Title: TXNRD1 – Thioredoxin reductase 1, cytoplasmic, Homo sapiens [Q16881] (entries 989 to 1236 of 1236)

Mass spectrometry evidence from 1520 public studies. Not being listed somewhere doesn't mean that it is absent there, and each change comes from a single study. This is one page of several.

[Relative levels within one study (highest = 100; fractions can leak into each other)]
- pleura cancer cell lines 100, kidney cancer cell lines 65, lung cancer cell lines 50, thyroid cancer cells 40, down to upper aerodigestive tract cancer cell lines 17
- BT-20 cells 100, HCC38 cells 57, CAL-51 cells 36, SUM149PT cells 34, down to MCF7 cells 23
- MDA-MB-231 cells 100, BT-549 cells 69, SUM185PE cells 66, MDA-MB-468 cells 64, down to HCC2157 cells 37
- hepatic stellate cells 100, liver sinusoidal endothelial cells 75, Kupffer cells 10, hepatocytes 4
- foreskin fibroblasts 100, embryoid bodies 45, induced pluripotent stem cells 38
- HT-29 cells 100, RKO cells 70, induced pluripotent stem cells 40
- foreskin fibroblasts 100, embryoid bodies 51, embryonic stem cells 45
- foreskin fibroblasts 100, embryonic stem cells 47, embryoid bodies 43
- A-498 cells 100, Caki-2 cells 82, ECRF24 cells 42, ACHN cells 26, down to Caki-1 cells 16
- BT-20 cells 100, MCF7 cells 55, HCC1937 cells 41, T47D cells 18, down to MDA-MB-415 cells 16
- SIG-M5 cells 100, ML-2 cells 99, PL-21 cells 99, U-937 cells 85, down to MM6 cells 39
- SK-MEL-3 cells 100, A375 cells 41, RPMI-7951 cells 39, SH-4 cells 39, down to SK-MEL-1 cells 26
- SU.86.86 cells 100, COR-L24 cells 24, TT cells 20, KYSE-270 cells 7
- AsPC-1 cells 100, PL45 cells 71, Hs 766T cells 49, MIA PaCa-2 cells 48
- NUGC cells 100, HFE cells 53, MKN cells 26
- fractions of trophectoderm stem cells: extracellular vesicles 100, whole 38, nanovesicles 10
- SK-N-AS cells 100, Jurkat cells 66, CAL-33 cells 63, HEK293T cells 26
- RPE1 cells 100, U2OS cells 54, HCT116 cells 40, HEK293T cells 18
- HuH-1 cells 100, SNU-387 cells 30, HuH-6 cells 24, PLC/PRF/5 cells 23, down to Hep3B cells 8
- NCI-H2030 cells 100, LPS141 cells 40, BLM cells 40, NCI-H1975 cells 29, down to MCF7 cells 18
- lung cancer cell lines culture medium 100, cancer-associated fibroblasts culture medium 73, colorectal cancer cell lines culture medium 63, pancreatic cancer cell lines culture medium 48
- AsPC-1 cells 100, SW1990 cells 69, Panc 10.05 cells 68, HPAC cells 34, down to PANC-1 cells 32
- A549 cells 100, GAMG cells 51, Jurkat cells 32, LNCaP cells 29, down to HEK293 cells 9
- HuH-1 cells 100, SNU-387 cells 29, Huh-6 cells 23, PLC/PRF/5 cells 23, down to Hep3B cells 8
- NCI-H1437 cells culture medium 100, NCI-H23 cells culture medium 71, NCI-H1975 cells culture medium 28
- JHOC-5 cells 100, ES-2 cells 63, CaOV3 cells 57, SK-OV-3 cells 49, down to OVSAHO cells 11
- gastric tumor tissue 100, gastric tumor stroma 48, gastric tumor tissue immune cells 39
- fractions of neural stem cells: cytosol 100, whole 91, nucleus 19
- NOMO-1 cells 100, MOLM-16 cells 48, K562 cells 44
- MDA-MB-231 cells 100, BT-549 cells 65, MCF10A cells 14
- fractions of MDA-MB-231 cells: large extracellular vesicles 100, motile vesicles 90, blebbisomes 70, small extracellular vesicles 31

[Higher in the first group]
- human 22Rv1 prostate cancer cells | PeS-9 (4 µM, 48 h) vs DMSO vehicle | 3.3× (n=3)
- human A375 melanoma cells | auranofin vs untreated control | 1.9× (n=3)
- human A375 melanoma cells | riboflavin-deficient vs 1 µM riboflavin medium, 96 h | 2.4× (n=5)
- human A375 melanoma cells | riboflavin-deficient vs 1 µM riboflavin medium, 144 h | 3.2× (n=5)
- human A549 cells with doxycycline-induced expression of a V5-tagged protein | interferon alpha (500 U/mL, 16 h) vs untreated, in eGFP-expressing cells | 1.9× (n=3)
- human A673 Ewing sarcoma cells with doxycycline-inducible EWSR1-FLI1 shRNA | doxycycline-induced EWSR1-FLI1 knockdown vs untreated | 2.1× (n=3)
- adrenal gland tissue from children | adrenocortical tumour vs normal adrenal tissue | 1.8× (n=32)
- primary B cells isolated from human peripheral blood and cultured | EBV infection (4 days) vs uninfected | 1.4× (n=3)
- cytoplasmic fraction of human BEAS-2B bronchial epithelial cells | urban particulate matter (125 µg/mL, 24 h) vs unexposed | 2.1× (n=3)
- high-abundance-protein-depleted serum from adult humans | COVID-19 patients vs healthy controls | 1.3× (n=7)
- human BT-549 breast cancer cells vs human MCF-10A breast epithelial cells | BT-549 triple-negative breast cancer cells vs non-tumorigenic MCF-10A cells | 4.6× (n=9)
- human Calu-3 cells | SARS-CoV-2 infection (24 h) vs mock | 1.9× (n=3)
- human cerebral organoids derived from stem cells | day 70 vs day 0 of differentiation | 1.4× (n=4)
- human cerebral organoids derived from stem cells | day 120 vs day 0 of differentiation | 1.4× (n=4)
- human colon cancer epithelial cells in culture | PCM554 vs control | 1.7× (n=3)
- differentiated epithelial cells of human colon organoids grown in vitro vs stem cells of human colon organoids grown in vitro | differentiated cells vs stem cells | 1.6× (n=3)
- human CRL-1620 brain cancer cells | Plasmax vs DMEM culture medium | 2.3× (n=3)
- human cultured cell line | 17-AAG vs DMSO, in CHIP knockout cells | 1.7× (n=3)
- cultured human cells | covalent PIN1 inhibitor CL41 vs DMSO | 1.4× (n=2)
- cultured human cells | covalent PIN1 inhibitor CL71 vs DMSO | 1.4× (n=2)
- cultured human cells | covalent PIN1 inhibitor CL74 vs DMSO | 1.6× (n=2)
- human cultured cells | cysteine vs untreated | 1.8× (n=3)
- conditioned medium of human DiFi colorectal cancer cells | 3D bioreactor vs 2D plate culture, supermeres | 2.1× (n=3)
- esophageal biopsies from people | active eosinophilic esophagitis vs controls without active disease | 2.4× (n=15)
- esophageal biopsies from humans | Barrett's esophagus vs normal esophagus | 2.8× (n=5)
- human EW-7 Ewing sarcoma cells with doxycycline-inducible EWSR1-FLI1 shRNA | doxycycline-induced EWSR1-FLI1 knockdown vs untreated | 1.5× (n=3)
- microdissected parenchymal regions of pancreas from pancreatic ductal adenocarcinoma patients | neoplastic parenchyma vs histologically healthy acinar parenchyma | 2.2× (n=9)
- parental human NCI-H1299 lung adenocarcinoma cells | CDDO-Me vs untreated | 1.5× (n=3)
- human H1688 small cell lung cancer cells stably expressing ZsGreen | ADAM12S overexpression vs ZsGreen control | 1.7× (n=3)
- human HaCaT keratinocytes | high-irradiance blue light vs dark control | 31× (n=3)
- human HaCaT keratinocytes | high-irradiance red light vs dark control | 34× (n=4)
- human HCT116 cells with auxin-inducible degron-tagged UPF1 | auxin-induced UPF1 depletion (24 h) vs DMSO | 1.5× (n=4)
- human HEK293 cells | MRPS31 knockout vs wild type | 2× (n=4)
- human HEK293 cells | MVO26630 (AEP inhibitor, 24 h) vs untreated | 1.5× (n=3)
- human HEK293 cells | COX6B1 knockout vs wild type | 1.8× (n=3)
- human HEK293 cells | ATP5F1B knockout vs wild type | 1.5× (n=3)
- human HEK293 wild-type cells | hypoxia (1% O2, 1 week) vs normoxia (21% O2) | 1.6× (n=3)
- human HEK293T cells | MLN4924 (2 µM, 24 h) vs DMSO | 2.4× (n=3)
- human HEK293T cells | 10-fold excess cysteine vs complete medium (24 h) | 1.9× (n=4)
- human HEK293T cells | MG132 vs DMSO in complete medium | 1.8× (n=4)
- human HEK293T cells | MLN4924 vs DMSO in complete medium | 1.8× (n=4)
- human HEK293T cells | MG132 vs DMSO in cysteine-free medium | 2.4× (n=4)
- human HEK293T cells | MLN4924 vs DMSO in cysteine-free medium | 2.2× (n=4)
- human HEK293T cells | 0.2 mM CoCl2 (24 h) vs untreated | 1.7× (n=3)
- culture medium of differentiated human HepaRG cells | 5 µM tebufenpyrad (24 h) vs DMSO solvent control | 2.2× (n=3)
- culture medium of differentiated human HepaRG cells | 10 µM tebufenpyrad (24 h) vs DMSO solvent control | 3.7× (n=3)
- differentiated human HepaRG hepatocyte-like cells | high-dose deoxynivalenol vs DMSO vehicle | 1.5× (n=4)
- hepatic progenitor cells (day 9 of differentiation) derived from human embryonic stem cells | HNF4A SUMO consensus motif mutant (K365R, D367A) vs wild type, at day 9 | 1.5× (n=4)
- immature hepatocytes (day 16 of differentiation) derived from human embryonic stem cells | HNF4A DNA-binding domain deletion vs wild type, at day 16 | 2.2× (n=4)
- 3D spheroids of primary human hepatocytes | serum-free substitute vs fetal bovine serum at seeding, 1 week culture | 2.3× (n=4)
- human HT-1080 cells | PSTK knockout vs wild type | 1.7× (n=5)
- human HT-1080 cells | PSTK knockout vs wild type, both treated with BSO | 1.7× (n=5)
- human HT29 colorectal cancer cells | PHD2 and GSTP1 double knockout vs control | 1.9× (n=3)
- human HT-29 colorectal adenocarcinoma cells | 25 µM mitragynine (24 h) vs DMSO vehicle | 2.4× (n=5)
- human HT-29 colorectal adenocarcinoma cells | 50 µM mitragynine (24 h) vs DMSO vehicle | 1.9× (n=5)
- human hTERT RPE-1 retinal pigment epithelial cells | ionizing radiation-induced senescence vs proliferating cells | 2.1× (n=4)
- human Huh7 cells | 10 µM DUBTAC A1 (48 h) vs DMSO | 1.7× (n=3)
- human Huh7.5 hepatoma cells transduced with lentivirus | dengue virus 2 infection vs mock, in empty-vector control cells | 1.6× (n=5)
- proliferative early-passage human IMR90 lung fibroblasts | Inflachromene (5 days) vs untreated | 3.1× (n=3)
- proliferative early-passage human IMR90 lung fibroblasts | serum starvation (0.01% FBS, 1 day) vs complete medium | 1.7× (n=3)
- induced hepatocytes differentiated from human iPSCs in culture vs human induced pluripotent stem cells | induced hepatocytes vs iPSCs, both control | 3.3× (n=5)
- human hiPSC-derived Ngn2-induced neurons vs human hiPSCs | Ngn2-induced neurons (18 days) vs hiPSCs | 1.8× (n=2)
- human iPSC-derived cardiomyocytes | day 60 vs day 5 of maturation, cTnC D65A mutant | 5× (n=3)
- human jejunal enteroids derived from adult stem cells | basal-out suspension culture vs Matrigel culture, both in differentiation medium for 6 days | 2.6× (n=4)
- human jejunal enteroids derived from adult stem cells | apical-out suspension culture vs Matrigel culture, both in differentiation medium for 6 days | 5.1× (n=4)
- lysosomes isolated by Lyso-IP from human K562 CRISPRi cells (total lysosomal extract) | ATP6V1E1 knockdown vs non-targeting control | 2.2× (n=3)
- fresh-frozen tumour tissue from patients with liver or bile duct cancers | hepatocellular carcinoma vs intrahepatic cholangiocarcinoma on normal liver | 3.3× (n=6)
- RIPA-soluble protein fraction of human liver tissue | severe alcohol-related hepatitis vs healthy liver | 2.6× (n=11)
- RIPA-soluble protein fraction of human liver tissue | severe alcohol-related hepatitis vs alcohol-related cirrhosis | 1.7× (n=12)
- human LNCaP cells | compound T (48 h) vs DMSO | 1.8× (n=3)
- airway cells laser-microdissected from human lung tissue sections | fibrotic honeycomb airways vs non-fibrotic control airways | 1.6× (n=6)
- monocyte-derived myeloid cells from healthy human blood donors vs monocytes from healthy human blood donors | M1 macrophages vs monocytes | 2.4× (n=3)
- monocyte-derived myeloid cells from healthy human blood donors vs monocytes from healthy human blood donors | M2 macrophages vs monocytes | 3.5× (n=3)
- human MCF7 breast cancer cells | STARD7 shRNA knockdown vs control shRNA | 1.6× (n=3)
- human MCF7 breast cancer cells | tamoxifen-resistant (TAMR) vs parental, both serum-starved and unstimulated | 2.9× (n=3)
- human MCF7 breast cancer cells | tamoxifen-resistant (TAMR) cells with 4-hydroxytamoxifen vs parental cells in normal medium | 1.8× (n=3)
- human MDA-MB-231 breast cancer cells | palbociclib (7 days) vs DMSO, in serum-containing medium | 1.4× (n=2)
- human MDA-MB-231 breast cancer cells | palbociclib (7 days) vs DMSO, serum-free medium for the last 24 h | 1.5× (n=3)
- serum-free culture medium of human MDA-MB-231 breast cancer cells | palbociclib (7 days) vs DMSO | 1.6× (n=3)
- human MDA-MB-231 triple-negative breast cancer cells | TR-57 (150 nM, 48 h) vs DMSO vehicle | 1.7× (n=11)
- human MDA-MB-231 breast cancer cells vs human MCF-10A breast epithelial cells | MDA-MB-231 triple-negative breast cancer cells vs non-tumorigenic MCF-10A cells | 7× (n=9)
- human MHH-ES-1 Ewing sarcoma cells with doxycycline-inducible EWSR1-FLI1 shRNA | doxycycline-induced EWSR1-FLI1 knockdown vs untreated | 1.8× (n=3)
- neural progenitor cells differentiated from human induced pluripotent stem cells vs human induced pluripotent stem cells | neural progenitor cells vs pluripotent stem cells | 1.6× (n=6)
- human OE33 oesophageal adenocarcinoma cells | radioresistant OE33R vs parental radiosensitive OE33P | 1.7× (n=4)
- human OMM2.5 uveal melanoma cells expressing Cas9 with a doxycycline-inducible CDS2 sgRNA | doxycycline-induced CDS2 knockout vs DMSO vehicle | 1.8× (n=3)
- human high-grade serous ovarian cancer cells | BCL2 inhibitor (72 h) vs DMSO | 2.3× (n=3)
- human PANC-1 pancreatic cancer cells | RMC-7977 (24 h) vs DMSO | 1.5× (n=3)
- human PANC-1 pancreatic cancer cells | RMC-7977 (168 h) vs DMSO | 1.7× (n=3)
- formalin-fixed paraffin-embedded pancreas tissue from people | acinar cell carcinoma vs normal | 2× (n=9)
- formalin-fixed paraffin-embedded pancreas tissue from people | pancreatoblastoma vs normal | 1.9× (n=9)
- formalin-fixed paraffin-embedded pancreas tissue from people | pancreatic ductal adenocarcinoma vs normal | 2.4× (n=9)
- pancreatic cells differentiated in vitro from human embryonic stem cell line HUES8 | day 59 duct-like organoids vs day 13 pancreatic progenitors | 1.6× (n=3)
- human PaTu-8902 pancreatic cancer cells | 5 uM brequinar (7 days) vs DMSO | 2.1× (n=3)
- human PC3 prostate cancer cells vs human RWPE-1 benign prostate epithelial cells | PC3 prostate cancer cells vs benign RWPE-1 cells, both in MEM | 2.1× (n=3)
- human RD-ES Ewing sarcoma cells with doxycycline-inducible EWSR1-FLI1 shRNA | doxycycline-induced EWSR1-FLI1 knockdown vs untreated | 2.8× (n=3)
- human induced pluripotent stem cell-derived retinal pigment epithelium monolayers | 48 h after enzymatic dissociation vs undissociated monolayer | 1.5× (n=3)
- human RPE1 cells arrested in G1 with palbociclib | enlarged cells vs contact-inhibited cells, both in palbociclib for 6 days | 1.7× (n=3)
- in vitro differentiated human SGBS adipocytes | 10 µM TBBPA vs DMSO (8 days) | 2.4× (n=4)
- in vitro differentiated human SGBS adipocytes | 10 µM TCBPA vs DMSO (8 days) | 1.5× (n=4)
- human SH-SY5Y neuroblastoma cells with doxycycline-inducible ZNF746 | CDDO-Me vs no CDDO-Me, with doxycycline-induced ZNF746 | 1.6× (n=3)
- human SH-SY5Y neuroblastoma cells | differentiated vs undifferentiated, wild type | 3.5× (n=3)
- human SH-SY5Y neuroblastoma cells infected with Trypanosoma cruzi | ST8Sia2 siRNA silencing vs transfection reagent alone, both infected with T. cruzi | 1.6× (n=3)
- human SH-SY5Y neuroblastoma cells | differentiation for 10 days vs undifferentiated, wild type | 2.4× (n=3)
- human SK-BR-3 breast cancer cells | lapatinib plus human serum vs lapatinib alone | 1.7× (n=2)
- human SK-BR-3 breast cancer cells | 5% human serum vs untreated | 1.7× (n=2)
- human SUM159 breast cancer cells | MZ1-resistant vs parental | 2.7× (n=4)
- postoperative abdominal drain fluid from patients after pancreatic surgery | postoperative leakage vs no leakage, day 3 after surgery | 1.6× (n=14)
- human SW1222 colorectal cancer cells | hypoxia vs normoxia, both at pH 6.4 | 1.9× (n=3)
- human SW1222 colorectal cancer cells | acidic pH 6.4 vs pH 7.4, both in hypoxia | 2.2× (n=3)
- post-mortem middle temporal lobe grey matter from human donors | early-onset Alzheimer's disease vs age-matched cognitively unimpaired younger controls | 1.5× (n=11)
- formalin-fixed paraffin-embedded testis biopsies from men with azoospermia | hypospermatogenesis vs obstructive azoospermia with normal spermatogenesis | 2.3× (n=9)
- formalin-fixed paraffin-embedded testis biopsies from men with azoospermia | Sertoli cell only syndrome vs obstructive azoospermia with normal spermatogenesis | 4× (n=9)
- human U-2 OS osteosarcoma cells | 32 °C vs 37 °C in non-silencing control cells | 1.6× (n=4)
- primary human umbilical vein endothelial cells (HUVEC) | 1 mM glyoxal (48 h) vs untreated | 1.6× (n=4)
- primary human umbilical vein endothelial cells (HUVEC) cultured in vitro | 1 mM glyoxal (48 h) vs untreated | 1.6× (n=4)
- human umbilical vein endothelial cells (HUVEC) cultured under flow or static conditions | oscillatory shear stress vs static | 1.5× (n=4)
- human UM-Chor1 chordoma cells expressing Cas9 | TBXT-inhibiting DARPin D4 vs control DARPin E3_5, both with non-targeting sgRNA | 1.6× (n=3)
- human UM-Chor1 chordoma cells expressing Cas9 | TBXT-inhibiting DARPin D4 vs control DARPin E3_5, both with IGFBP3 knockout | 1.8× (n=3)
- tissue-engineered human veins | reconditioning with whole blood vs decellularized | 2.8× (n=15)
- human VL-17A cells (HepG2 derivative overexpressing alcohol dehydrogenase and CYP2E1) | 100 mM ethanol for 48 h vs untreated | 1.8× (n=5)

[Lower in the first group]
- human 22Rv1 prostate cancer cells vs human RWPE-1 benign prostate epithelial cells | 22Rv1 prostate cancer cells vs benign RWPE-1 cells, both in MEM | 2.6× (n=3)
- human ASC/TERT1 adipose-derived mesenchymal stem cells carrying an empty vector | osteogenic induction for 14 days vs growth medium (day 0), mock control cells | 1.6× (n=3)
- normal human dermal fibroblasts cultured in vitro | conversion into adipocyte-like cells vs non-converted fibroblasts | 2× (n=6)
- adipocytes differentiated in culture from stromal vascular fraction cells of human subcutaneous adipose tissue | rosiglitazone vs solvent control | 2.9× (n=7)
- human HEK293T cells | chronic heat stress 39 °C for 4 days vs 37 °C, wild type | 1.6× (n=3)
- human HEK293T cells | cPDS vs untreated | 1.6× (n=5)
- human HFF-1 foreskin fibroblasts | HCMV infection (48 h) vs mock, in wild-type cells | 1.5× (n=4)
- human HFF-1 foreskin fibroblasts | HCMV infection (72 h) vs mock, in wild-type cells | 2.1× (n=4)
- human HFF-1 foreskin fibroblasts | HCMV infection (72 h) vs mock, in ZAP knockout cells | 1.5× (n=4)
- ionizing radiation-induced senescent human hTERT RPE-1 cells | PRDX6 siRNA vs non-targeting siRNA, in senescent cells | 1.8× (n=8)
- H9 human embryonic stem cells differentiating into induced neurons by NGN2 induction | day 4 vs day 0 of neuronal differentiation | 1.3× (n=2)
- human induced pluripotent stem cells differentiated into keratinocytes in culture | passage 0 vs day 17 of differentiation | 1.7× (n=5)
- human Ff-I01 iPSCs differentiated into hepatocyte-like cells in 2D culture | day 7 of differentiation vs day 0 iPSCs | 1.4× (n=3)
- human Ff-I01 iPSCs differentiated into hepatocyte-like cells in 2D culture | day 17 of differentiation vs day 0 iPSCs | 1.7× (n=2)
- human Ff-I01 iPSCs differentiated into hepatocyte-like cells in 2D culture | day 21 of differentiation vs day 0 iPSCs | 1.4× (n=3)
- human K029A melanoma cells | chronic BRAF-inhibitor resistant vs parental, both DMSO-treated | 1.4× (n=3)
- human K562 chronic myeloid leukemia cells and their imatinib-resistant derivative ImR | imatinib-resistant ImR vs parental K562, both drug-free | 1.4× (n=4)
- immortalized human KM155C25 skeletal muscle satellite cells | differentiation day 3 (72 h) vs proliferating myoblasts (day -1) | 1.5× (n=3)
- immortalized human KM155C25 skeletal muscle satellite cells | differentiation day 4 (96 h) vs proliferating myoblasts (day -1) | 1.6× (n=3)
- human MCF-7 breast cancer cells FACS-sorted from 3D spheroids | co-culture with neural progenitor cells vs spheroids alone | 1.3× (n=4)
- CD14+ monocytes purified from human peripheral blood and cultured 4 h in RPMI with 5% FCS | LPS (100 ng/ml, 4 h) vs unstimulated | 2.6× (n=5)
- primary human myotubes differentiated in culture from skeletal muscle myoblasts in serum-free medium | day 10 vs day 1 of differentiation, with IGF1 | 1.7× (n=4)
- human ReNcell neural stem cells differentiated into neurons | day 3 vs day 0 of neuronal induction, 2D culture | 1.5× (n=2)
- human ReNcell neural stem cells differentiated into neurons | day 8 vs day 0 of neuronal induction, 2D culture | 1.4× (n=2)
- human ReNcell neural stem cells differentiated into neurons | day 18 vs day 0 of neuronal induction, 2D culture | 1.4× (n=2)
- human ReNcell neural stem cells differentiated into neurons | day 8 vs day 0 of neuronal induction, 3D culture | 1.5× (n=2)
- human ReNcell neural stem cells differentiated into neurons | day 18 vs day 0 of neuronal induction, 3D culture | 1.7× (n=2)
- human RKO colon carcinoma cells | vemurafenib-resistant vs vemurafenib-sensitive parental cells | 1.6× (n=7)
- human SH-SY5Y neuroblastoma cells | retinoic acid in 3% FBS for 6 days vs undifferentiated | 1.8× (n=3)
- human SH-SY5Y neuroblastoma cells | retinoic acid then retinoic acid plus TPA in 3% FBS for 6 days vs undifferentiated | 2.2× (n=3)
- human SK-HEP-1 hepatocellular carcinoma cells | 3D culture vs 2D culture | 1.6× (n=4)
- human SKOV3-IP1 ovarian cancer cells | 500 nM decitabine vs untreated | 2.1× (n=3)
- human SNU475 hepatocarcinoma cells | PRDX6 knockout vs wild type | 1.7× (n=4)
- patient-derived SU-DIPGXIII diffuse midline glioma cells | FB23-2 (8 µM, 24 h) vs DMSO | 1.5× (n=3)

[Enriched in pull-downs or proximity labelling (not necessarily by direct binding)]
- immunoprecipitates from human 59M ovarian cancer cells | anti-PP4C vs IgG, control shRNA | 2.1× (n=3)
- pull-downs with NeutrAvidin beads from lysates of human bone marrow stromal cells | 6psHA pull-down vs biotin alone | 2.4× (n=5)
- streptavidin pull-downs of biotinylated proteins from human Flp-In T-REx 293 cells expressing FLAG-TurboID constructs | FLAG-TurboID-UPF1 vs FLAG-TurboID alone, in SMG7 knockout cells with SMG5 knockdown | quantified only in UPF1 KO+SMG5 KD (n=3)
- lysosome immunoprecipitations from human 293T cells expressing tagged TMEM192 | TMEM192-3xHA vs TMEM192-2xFLAG IP, in parental cells | quantified only in PAR HA LysoIP (n=4)
- anti-FLAG pull-downs from human HEK293T cells | NUDT5-3xFlag pull-down vs untagged control pull-down | 6.7× (n=3, technical repeats)
- RNA-binding protein pull-downs from human Jurkat T cells co-incubated with EVs from RBE cells | EV RNA-tagged pull-down vs control, 5 h co-incubation | quantified only in EV RNA 5 h (n=3)
- streptavidin pull-downs from K562 cell lysate | MMH2-Biotin probe pull-down vs DMSO | 12× (n=4)
- anti-ISG15 immunoprecipitates from human MDA-MB-231 breast cancer cells | ISG15 pull-down in wild-type vs ISG15 knockout cells | quantified only in wild type (n=2)
- anti-ISG15 immunoprecipitates from human MDA-MB-231 breast cancer cells | ISG15 pull-down in wild-type vs UBE2L6 (UBC8) knockout cells | quantified only in wild type (n=2)
- streptavidin pull-downs from human cells with doxycycline-induced NRAS Q61R expression after 14 days of senescence induction | 673A-MA probe pull-down vs DMSO no-probe control | 6.6× (n=4)
- anti-HA pull-downs from human SH-SY5Y neuroblastoma cell lysates | HA-Ub-PA probe pull-down vs no-probe control | 4.4× (n=2)
- anti-telomere-factor ChIP pull-downs of crosslinked chromatin from human U2OS cells | TRF2 ChIP vs IgG ChIP | quantified only in TRF2 ChIP (n=4)
- anti-TRF2 ChIP from crosslinked human U2OS cells vs anti-IgG ChIP from crosslinked human U2OS cells | TRF2 ChIP vs IgG ChIP | quantified only in TRF2 ChIP (n=4)
- anti-GFP pull-downs from human U2OS cells | GFP-VPS4a pull-down vs GFP control pull-down | quantified only in VPS4a bait (n=3)
- streptavidin pull-downs from human U2OS Flp-In T-REx cells expressing TurboID fusions, induced with tetracycline for 24 h | TurboID-TAp53β pull-down vs TurboID alone | 3.7× (n=3)
- APEX2 proximity-labelling streptavidin pull-downs from human U2OS Flp-In T-REx cells expressing mitochondria-anchored FRB-FIS1 | APEX2-ULK1 wild type vs APEX2 alone, both tethered to mitochondria | quantified only in ULK1 wild-type (n=3)

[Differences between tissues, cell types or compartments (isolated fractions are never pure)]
- Homo sapiens | embryonal carcinoma cells vs foreskin fibroblasts | 1.6× lower (n=3)
- Homo sapiens A549 cells | late vs early endosomes, infected without amphotericin B | 5.9× higher (n=3)
- Homo sapiens cardiac progenitor cells extracellular vesicles | P1 subpopulation vs unfractionated bulk sEVs | 2.5× higher (n=4)
- FACS-sorted T cell populations from peripheral blood of healthy adult volunteers | MAIT cells vs non-MAIT CD8+ T cells | 1.8× higher (n=3)
- Homo sapiens CD4+ T cells | nucleus vs cytosol, resting cells | 4.5× lower (n=3)
- Homo sapiens CD4+ T cells | membrane/organelle fraction vs cytosol, resting cells | 3.1× lower (n=3)
- cortical brain tissue of healthy adult humans | isolated cerebral vessels vs bulk cortical tissue | 4.1× lower (n=4)
- Homo sapiens cultured cells | nucleus vs cytoplasm in mock-infected cells | 280× lower (n=4)
- conditioned medium of human DiFi colorectal cancer cells | exomeres vs extracellular vesicle pellet, 2D culture | quantified only in Exomere 2D (n=3)
- conditioned medium of human DiFi colorectal cancer cells | supermeres vs extracellular vesicle pellet, 2D culture | quantified only in Supermere 2D (n=3)
- conditioned medium of human DiFi colorectal cancer cells | exomeres vs extracellular vesicle pellet, 3D culture | 3.2× higher (n=3)
- conditioned medium of human DiFi colorectal cancer cells | supermeres vs extracellular vesicle pellet, 3D culture | 2.8× higher (n=3); this study has 2 more such comparisons
- Homo sapiens | fibroblasts vs embryonic stem cells | 2× higher (n=3)
- Homo sapiens | fibroblasts vs iPSCs | 2.7× higher (n=3)
- Homo sapiens | foreskin fibroblasts vs H9 embryonic stem cells | 2.2× higher (n=3)
- Homo sapiens | foreskin fibroblasts vs HS980 embryonic stem cells | 2.1× higher (n=3)
- Homo sapiens foreskin fibroblasts | nuclear vs cytoplasmic fraction, mock-infected | 16× lower (n=3)
- Homo sapiens | tumor cell regions vs cancer-associated fibroblast regions | 2.1× higher (n=3)
- Homo sapiens plasma membrane | HBMEC/ciB vs hCMEC/D3 plasma membrane | 1.5× higher (n=3)
- Homo sapiens | HCT116 vs HCT15 cells, both with BSA vehicle | 1.9× lower (n=6)
- Homo sapiens HEK293F cells | nuclear fraction vs cytoplasmic fraction | 11× lower (n=4)
- Homo sapiens | hepatic stellate cells vs hepatocytes | 26× higher (n=3)
- Homo sapiens | HT-29 cells vs iPSCs | 2.5× higher (n=3)
- Homo sapiens | Huh-7 Lunet hepatoma cells vs HEK293 cells | 4.1× higher (n=4)
- Homo sapiens | HUVECs vs iPSCs | 3.5× higher (n=3)
- Homo sapiens iPSC-derived cortical neurons | neurites vs somata, wild-type ZNF804A | 1.5× higher (n=5)
- Homo sapiens | KURAMOCHI vs OVSAHO cells | 2× higher (n=6)
- Homo sapiens | KURAMOCHI vs NIHOVCAR3 cells | 1.9× lower (n=6)
- Homo sapiens | KURAMOCHI vs CAOV3 cells | 2.6× lower (n=6)
- Homo sapiens | liver sinusoidal endothelial cells vs hepatocytes | 19× higher (n=3)
- extracellular vesicles from human MDA-MB-231 breast cancer cells | MoVes vs small EVs | 3× higher (n=3)
- Homo sapiens | monocytes vs CD8+ T cells | 1.6× higher (n=4)
- serum-free conditioned medium of human MRC5 lung fibroblasts | extracellular vesicle fraction vs soluble factor fraction | 8.2× lower (n=5)
- human neural stem cells | nucleus vs whole cell input | 3.6× lower (n=4)
- human neural stem cells | nucleus vs cytosol | 4.5× lower (n=4)
- Homo sapiens | ductal organoids vs exocrine tissue | 3.7× higher (n=2)
- Homo sapiens | islets vs exocrine tissue, non-pregnant | 1.7× higher (n=6)
- Homo sapiens | PC3 vs 22RV1 cells, both vehicle controls in full medium | 11× higher (n=2)
- Homo sapiens | RKO cells vs iPSCs | 1.7× higher (n=3)
- Homo sapiens | SCC-25 cells vs HSC-6 cells | 9.3× lower (n=3)
- Homo sapiens trophectoderm stem cells | extracellular vesicles vs whole cell lysate | 2.7× higher (n=6)

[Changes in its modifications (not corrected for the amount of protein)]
- K186 acetylation (Q16881): human HAP1 cells | MS-275 (3 µM, 24 h) vs untreated | 1.4× higher (n=3)
- K396 acetylation (Q16881): human HAP1 cells | MS-275 (3 µM, 24 h) vs untreated | 1.3× higher (n=3)
- K462 acetylation (Q16881): human HAP1 cells | MS-275 (3 µM, 24 h) vs untreated | 1.3× higher (n=3)
- Y163 phosphorylation (Q16881): human DLD-1 cells | 10% serum (10 min) vs untreated | 2.6× lower (n=4)
- Y163 phosphotyrosine (Q16881): orthotopic xenograft tumours of human HPAF-II pancreatic cancer cells in NSG mice | ETC-159 (56 h) vs vehicle | quantified only in vehicle (n=5)
- Y281 tyrosine phosphorylation (Q16881): human TMD8 B-cell lymphoma cells expressing analog-sensitive CSK-T266G | 3-IB-PP1 (15 min) vs DMSO | 1.5× lower (n=2)